# ZNF331 (Zinc finger protein 331) in Homo sapiens

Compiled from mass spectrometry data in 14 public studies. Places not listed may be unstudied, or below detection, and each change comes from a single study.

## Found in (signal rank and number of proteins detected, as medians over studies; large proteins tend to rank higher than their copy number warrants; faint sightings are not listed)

- 2-cell embryo: #1400 of 6100 (1 study)
- blastocyst: #1600 of 5800 (1 study)
- germinal vesicle oocytes: #2000 of 6000 (1 study)
- prostate tumor orthograft (Homo sapiens with Mus musculus): #1600 of 3100 (1 study)
- LM3 cells: #3300 of 5300 (1 study)
- OVCAR-3 cells: #4500 of 7300 (1 study)
- Merkel cell carcinoma xenograft tumor (Homo sapiens with Mus musculus): #5600 of 11000 (1 study)
- VCaP cells: #5000 of 7100 (1 study)
- iPSC-derived dopaminergic neurons: #6100 of 8800 (1 study)

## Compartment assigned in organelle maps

- nucleus: NCI-H1568 cells, NCI-H1975 cells, NCI-H2009 cells, NCI-H727 cells

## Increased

- human acute myeloid leukaemia cells; TGS1 knockdown vs control shRNA: 1.7× (n=3)

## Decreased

- primary B cells isolated from human peripheral blood and cultured; EBV infection (14 days) vs uninfected: 3.4× (n=3)
- primary B cells isolated from human peripheral blood and cultured; EBV infection (28 days) vs uninfected: 3.4× (n=3)
- induced hepatocytes differentiated from human iPSCs in culture vs human induced pluripotent stem cells; induced hepatocytes vs iPSCs, both control: 2× (n=5)
- human MCF7 breast cancer cells; long-term estrogen-deprived (LTED) vs parental, both serum-starved and unstimulated: quantified only in parental 0 min (n=3)
- human VCaP prostate cancer cells after 2 days in hormone-deprived medium; 1 nM R1881 for 28 h vs DMSO: 1.8× (n=3)

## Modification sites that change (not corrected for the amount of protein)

- T117 phosphorylation (Q9NQX6): human MIA PaCa-2 pancreatic cancer cells; MRTX1257 (24 h) vs DMSO: 1.6× higher (n=4)
- Y107 phosphorylation (Q9NQX6): human RPE1 epithelial cells; DYRK1B-SFB overexpression (doxycycline, 36 h) vs DYRK1B control line: 3.7× lower (n=2)